# Compounds identified in buffalo jerky seasoned with black pepper

A commercial black-pepper buffalo jerky, a dried and seasoned bison meat snack, was extracted with ethanol. The extract was analysed by reversed-phase liquid chromatography with tandem mass spectrometry in positive ion mode. Compounds were named by matching fragment spectra to reference libraries, so the list is incomplete.

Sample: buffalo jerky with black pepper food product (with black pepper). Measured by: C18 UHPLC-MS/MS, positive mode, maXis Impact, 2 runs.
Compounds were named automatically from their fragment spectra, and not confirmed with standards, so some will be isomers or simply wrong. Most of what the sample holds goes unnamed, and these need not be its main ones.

| compound | runs found in |
| --- | --- |
| Feruloyltyramine | 2/2 |
| Piperanine | 2/2 |
| Piperine | 2/2 |
| Piperolein B | 2/2 |
| Piperylin | 2/2 |
| Tetrahydroharman-3-carboxylic acid | 2/2 |
| Tyrosine | 2/2 |
| Carnosine | 1/2 |
| Diferuloylspermidine | 1/2 |
| Harman | 1/2 |
| Phenylalanine | 1/2 |
| Piperlonguminine | 1/2 |
| Pipernonaline | 1/2 |
| pyroGlu-Pro | 1/2 |
| Tryptophan | 1/2 |
| Tyrosyl-proline | 1/2 |

Black pepper contributes a family of piperidine, pyrrolidine and isobutyl amides, including piperine, piperanine, piperylin, piperolein B, piperlonguminine and pipernonaline. Carnosine reflects the meat. Harman and tetrahydroharman-3-carboxylic acid are beta-carbolines that form from tryptophan during cooking and processing.